**ERBB3 (Receptor tyrosine-protein kinase erbB-3), Homo sapiens**

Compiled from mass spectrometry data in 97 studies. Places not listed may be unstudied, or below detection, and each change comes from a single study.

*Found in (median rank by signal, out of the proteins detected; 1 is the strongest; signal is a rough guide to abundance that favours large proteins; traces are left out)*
- Merkel cell carcinoma xenograft tumor (Homo sapiens with Mus musculus)  #3200 of 11000 (1 study)
- MCF7 and T47D cells  #3000 of 7400 (1 study)
- enteroids  #2800 of 6300 (1 study)
- K029A cells  #3100 of 6600 (1 study)
- melanoma cells  #3300 of 7400 (1 study)
- esophagus  #3000 of 6000 (1 study)
- AsPC-1 cells  #3200 of 6700 (1 study)
- NCI-H1568 cells  #3300 of 7200 (1 study)
- MCF-7 cells  #3300 of 7000 (10 studies, middle half 2600 to 4500)
- Huh7 cells  #3500 of 7500 (4 studies, 3000 to 4000)
- HPAC cells  #3200 of 6100 (1 study)
- HepG2 cells  #3500 of 7200 (9 studies, middle half 3100 to 4800)
- Huh7 cells (Homo sapiens with Severe acute respiratory syndrome coronavirus 2)  #3700 of 7600 (1 study)
- mammary xenograft tumor (Homo sapiens with Mus musculus)  #3800 of 8100 (1 study)
- intestinal epithelial cell monolayers  #3100 of 5500 (1 study)
- MelJuSo cells  #3500 of 6700 (1 study)
- intestinal organoid monolayers (Homo sapiens with microbial community)  #3600 of 6300 (1 study)
- pancreas  #3500 of 6200 (1 study)
- colon organoids  #3900 of 7400 (1 study)
- MCF10A cells  #3700 of 6300 (1 study)
- LS174T cells  #3600 of 6000 (1 study)
- liver  #3700 of 6300 (2 studies, 3200 to 4200)
- SW620 cells  #3800 of 6500 (1 study)
- WM239A cells  #4000 of 7200 (1 study)
- LS1034 cells  #4200 of 7900 (1 study)
- organotypic epidermis  #3900 of 6700 (1 study)
- MEL202 R625G-DEG cells  #4300 of 7900 (1 study)
- A375 cells  #4400 of 8000 (4 studies, 4300 to 5200)
- Huh7 cells (Homo sapiens with MERS coronavirus)  #4100 of 6900 (1 study)
- SK-MEL-28 cells  #5200 of 11000 (1 study)
- MD55A3 cells  #4400 of 7700 (1 study)
- LS180 cells  #5400 of 11000 (1 study)
- KM12L4a cells  #3900 of 5600 (1 study)
- SK-MEL-2 cells  #4900 of 8000 (1 study)
- 293T cells (Homo sapiens with Severe acute respiratory syndrome coronavirus 2)  #4700 of 7600 (1 study)
- KM12 cells  #4500 of 6700 (1 study)
- colorectal cancer organoids  #4300 of 6200 (1 study)
- KM12SM cells  #4500 of 6700 (1 study)
- 293T cells  #4800 of 7600 (1 study)
- 1321N1 cells  #5800 of 11000 (1 study)
- colorectal tumor  #5600 of 10000 (1 study)
- 22Rv1 cells  #4900 of 7300 (1 study)
- prostate cancer organoids  #4800 of 7100 (1 study)
- trophectoderm-like cells  #5400 of 8600 (1 study)
- MDA-MB-468 cells  #6100 of 11000 (1 study)
- embryoid bodies  #6100 of 9500 (1 study)
- induced pluripotent stem cells  #6200 of 9600 (1 study)
- HT-29 cells  #6100 of 9400 (2 studies, 6000 to 6300)
- HCT116 cells  #6300 of 9900 (2 studies, 5400 to 7100)
- iPSC-derived cardiomyocytes  #7100 of 11000 (1 study)

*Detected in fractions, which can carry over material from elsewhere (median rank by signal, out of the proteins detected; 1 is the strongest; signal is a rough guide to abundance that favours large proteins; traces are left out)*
- HaCaT cells, cell surface  #210 of 1100 (1 study)
- HF-TERT fibroblasts, cell surface (Homo sapiens with human cytomegalovirus)  #290 of 1700 (1 study)
- N/TERT keratinocytes, cell surface  #720 of 2800 (1 study)
- LS1034 cells, culture medium  #1100 of 5700 (1 study)
- metastatic melanoma tissue, extracellular vesicles  #1600 of 6000 (1 study)

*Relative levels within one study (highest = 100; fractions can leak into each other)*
- biliary tract cancer cell lines 100, breast cancer cell lines 100, skin cancer cell lines 100, pancreas cancer cell lines 86, down to pleura cancer cell lines 15
- MCF7 cells 100, HCC1569 cells 90, SK-BR-3 cells 66, LCC2 cells 62, down to BT-549 cells 25
- HCC1419 cells 100, MCF7 cells 93, T47D cells 90, HCC1143 cells 37, down to MDA-MB-157 cells 28
- MDA-MB-453 cells 100, HCC2157 cells 73, SUM185PE cells 73, HCC1599 cells 72, down to BT-549 cells 36
- AsPC-1 cells 100, HPAC cells 96, Panc 10.05 cells 17, SW1990 cells 1

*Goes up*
- human A375 melanoma cells; CR-1-31-B (10 nM, 36 h) vs DMSO: 4.1-fold (n=4)
- human A431 epidermoid carcinoma cells; gefitinib (48 h) vs untreated, both with control siRNA: 1.4-fold (n=3)
- human A431 epidermoid carcinoma cells; gefitinib (48 h) vs untreated, both with BCL6 siRNA: 1.4-fold (n=3)
- differentiated epithelial cells of human colon organoids grown in vitro vs stem cells of human colon organoids grown in vitro; differentiated cells vs stem cells: 1.7-fold (n=3)
- conditioned medium of human DiFi colorectal cancer cells; 3D bioreactor vs 2D plate culture, supermeres: 2.6-fold (n=3)
- microdissected parenchymal regions of pancreas from pancreatic ductal adenocarcinoma patients; neoplastic parenchyma vs histologically healthy acinar parenchyma: 6.3-fold (n=9)
- human HCC827 lung adenocarcinoma cells; gefitinib-resistant HCC827/GR vs parental HCC827: 1.7-fold (n=3)
- human Hep3B hepatoma cells with endogenous PNPLA3 (HiBiT-tagged); PNPLA3-I148M vs wild-type PNPLA3: 1.4-fold (n=8)
- human induced pluripotent stem cells differentiated into keratinocytes in culture; day 17 of differentiation vs day 0: 1.8-fold (n=5)
- human K029A melanoma cells; pitavastatin (24 h) vs DMSO, in BRAF-inhibitor resistant cells: 1.9-fold (n=3)
- human K029A melanoma cells; chronic BRAF-inhibitor resistant vs parental, both DMSO-treated: 2.1-fold (n=3)
- chronically BRAF-inhibitor adapted human K029A melanoma cells; pitavastatin (24 h) vs DMSO, in LacZ-expressing cells: 1.8-fold (n=3)
- human MCF7 breast cancer cells; tamoxifen-resistant (TAMR) cells with 4-hydroxytamoxifen vs parental cells in normal medium: 1.5-fold (n=3)
- human MCF7 breast cancer cells; long-term estrogen deprivation vs parental regular medium: 1.6-fold (n=3)
- human SW1222 colorectal cancer cells; hypoxia vs normoxia, both at pH 6.4: 2.5-fold (n=3)
- human SW1222 colorectal cancer cells; acidic pH 6.4 vs pH 7.4, both in hypoxia: 1.8-fold (n=3)

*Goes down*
- human A375 melanoma cells; BRAF inhibitor-resistant vs sensitive A375 cells: quantified only in Sensitive (n=3)
- human A375 melanoma cells; riboflavin-deficient vs 1 µM riboflavin medium, 96 h: 1.7-fold (n=5)
- human Caco-2 cells; TNFa-mix vs untreated: 2.5-fold (n=6)
- cerebrospinal fluid from human patients; subarachnoid hemorrhage vs control: 1.9-fold (n=4)
- human HepG2 hepatoma cells; diclofenac plus interleukin-6 vs interleukin-6 alone: 2-fold (n=3)
- human HepG2 hepatoma cells; diclofenac vs DMSO vehicle: 2-fold (n=3)
- human Huh7 hepatoma cells; MERS-CoV infection (24 h) vs mock: 1.9-fold (n=3)
- human hiPSC-derived Ngn2-induced neurons vs human hiPSCs; Ngn2-induced neurons (18 days) vs hiPSCs: 4.7-fold (n=2)
- H9 human embryonic stem cells differentiating into induced neurons by NGN2 induction; day 1 vs day 0 of neuronal differentiation: 2.5-fold (n=2)
- H9 human embryonic stem cells differentiating into induced neurons by NGN2 induction; day 2 vs day 0 of neuronal differentiation: 4.1-fold (n=2)
- H9 human embryonic stem cells differentiating into induced neurons by NGN2 induction; day 4 vs day 0 of neuronal differentiation: 11-fold (n=2)
- H9 human embryonic stem cells differentiating into induced neurons by NGN2 induction; day 6 vs day 0 of neuronal differentiation: 32-fold (n=2); this study has 2 more such comparisons
- human iPSC-derived cells carrying doxycycline-inducible NGN2, cultured feeder-free; day 7 of neuronal induction vs undifferentiated iPSCs: quantified only in iPSC (n=3)
- human iPSC-derived cells carrying doxycycline-inducible NGN2, cultured feeder-free; day 14 of neuronal induction vs undifferentiated iPSCs: quantified only in iPSC (n=3)
- human induced pluripotent stem cells differentiated into keratinocytes in culture; passage 0 vs day 17 of differentiation: 1.7-fold (n=5)
- human KOLF2.1J iPSCs differentiated into neurons in culture; day 3 of neuronal differentiation vs undifferentiated iPSCs: quantified only in day 0 (n=5)
- human JMSU1 bladder cancer cells; erdafitinib-resistant vs parental: 4-fold (n=3)
- human K029A melanoma cells; pitavastatin plus GGPP vs pitavastatin alone, in BRAF-inhibitor resistant cells: 1.9-fold (n=3)
- early-stage non-small cell lung cancer tumours; squamous cell carcinoma vs adenocarcinoma: 1.6-fold (n=32)
- early-stage non-small cell lung cancer tumours; large cell neuroendocrine carcinoma vs adenocarcinoma: 1.5-fold (n=10)
- human MCF7 breast cancer cells; tamoxifen-resistant (TAMR) vs parental, both serum-starved and unstimulated: 1.7-fold (n=3)
- human NCI-H1944 lung adenocarcinoma cells; IFN-γ (24 h) vs no IFN-γ, both with negative control siRNA: 1.4-fold (n=3)
- human NCI-H1944 lung adenocarcinoma cells; IFN-γ (24 h) vs no IFN-γ, both with PTP4A1 siRNA: 1.4-fold (n=3)
- human PaTu-8902 pancreatic cancer cells; 500 nM brequinar (7 days) vs DMSO: 1.7-fold (n=3)
- human PaTu-8902 pancreatic cancer cells; 5 uM brequinar (7 days) vs DMSO: 2.5-fold (n=3)
- human SKBR3 cells; 10-fold excess cysteine vs complete medium (24 h): 2-fold (n=3)

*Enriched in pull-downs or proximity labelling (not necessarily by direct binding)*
- avidin pull-downs from cultured human epithelial cells surface-labelled on ice; furan-biotin BF with NBS oxidation vs DMSO only: quantified only in BF + NBS (n=3)
- avidin pull-downs from cultured human epithelial cells surface-labelled on ice; furan-biotin BF6 with NBS oxidation vs DMSO only: quantified only in BF6 + NBS (n=3)
- anti-FLAG pull-downs from human Huh7 cells expressing FLAG-tagged dengue virus envelope protein; E273T envelope pull-down vs control pull-down: quantified only in Huh7 E273T (n=3)
- streptavidin pull-downs of newly synthesized extracellular matrix proteins from human NCI-H358 lung carcinoma cell tumoroids; Ac4GalNAz-labelled pull-down vs vehicle (DMSO) pull-down: quantified only in tumoroid Ac4GalNAz (n=4)

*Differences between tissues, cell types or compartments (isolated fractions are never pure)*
- conditioned medium of human DiFi colorectal cancer cells; supermeres vs extracellular vesicle pellet, 3D culture: 7.1-fold higher (n=3)
- conditioned medium of human DiFi colorectal cancer cells grown in a 3D hollow-fiber bioreactor; non-vesicular fraction vs small EVs: quantified only in Small EVs (n=4)
- human SW620 colorectal cancer cells; small extracellular vesicles vs cell lysate: quantified only in SW620 sEV (n=3)

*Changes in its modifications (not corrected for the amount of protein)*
- S686 phosphorylation (P21860): human NCI-H358 lung cancer cells; MRTX1257 (24 h) vs DMSO: 1.8-fold higher (n=4)
- S686 phosphorylation (P21860): human OE19 oesophageal adenocarcinoma cells; lapatinib (24 h) vs DMSO: 3.1-fold higher (n=3)
- S686 phosphorylation (P21860): human pluripotent stem cells differentiating into cerebral organoids; 1 day vs 0 min of differentiation: 1.9-fold lower (n=4)
- S686 phosphorylation (P21860): human SW837 colorectal cancer cells; MRTX1257 (24 h) vs DMSO: 1.6-fold higher (n=4)
- S982 phosphorylation (P21860): human HaCaT cells; 10% serum (10 min) vs untreated: 4.1-fold higher (n=4)
- S982 phosphorylation (P21860): human MCF7 breast cancer cells; tamoxifen-resistant (TAMR) vs parental, both serum-starved and unstimulated: 3.5-fold lower (n=3)
- S982 phosphorylation (P21860): human MIA PaCa-2 cells; 10% serum (10 min) vs untreated: 2.7-fold higher (n=4)
- Y1289 phosphorylation (P21860): human OVCAR-8 ovarian cancer cells; brigatinib (2.5 µM, 24 h) vs untreated: 2.4-fold higher (n=3)
- Y1328 phosphorylation (P21860): human OVCAR-8 ovarian cancer cells; brigatinib (2.5 µM, 24 h) vs untreated: 1.5-fold higher (n=3)
- Y1328 phosphotyrosine (P21860): orthotopic xenograft tumours of human HPAF-II pancreatic cancer cells in NSG mice; ETC-159 (56 h) vs vehicle: 2.4-fold higher (n=5)